# Gallus gallus SMCHD1 (Structural maintenance of chromosomes flexible hinge domain containing 1)

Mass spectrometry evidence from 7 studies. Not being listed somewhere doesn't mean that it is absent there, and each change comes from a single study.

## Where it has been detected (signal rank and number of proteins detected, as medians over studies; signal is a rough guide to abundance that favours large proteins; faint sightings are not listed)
- bursa of Fabricius (Gallus gallus with Reticuloendotheliosis virus) — #260 of 5600 (1 study)
- brain — #1800 of 6300 (1 study)
- midbrain — #2300 of 5800 (1 study)
- DT40 cells — #2300 of 5100 (2 studies, 2200 to 2500)
- chondrogenic micromass culture — #2700 of 5900 (1 study)

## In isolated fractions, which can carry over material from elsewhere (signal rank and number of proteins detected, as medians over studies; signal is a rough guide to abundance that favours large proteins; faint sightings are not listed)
- DT40 cells, chromatin — #390 of 4200 (1 study)

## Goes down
- day 15 vs day 1 of chondrogenic culture — chondrogenic micromass cultures from chicken embryonic limb bud chondroprogenitor cells — 2x (n=3)

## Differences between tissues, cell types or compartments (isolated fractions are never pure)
- migrasomes (collagen) vs cell body — Gallus gallus embryo cells — 1.5x lower (n=3)
- migrasomes (trypsin) vs cell body — Gallus gallus embryo cells — 1.5x lower (n=2)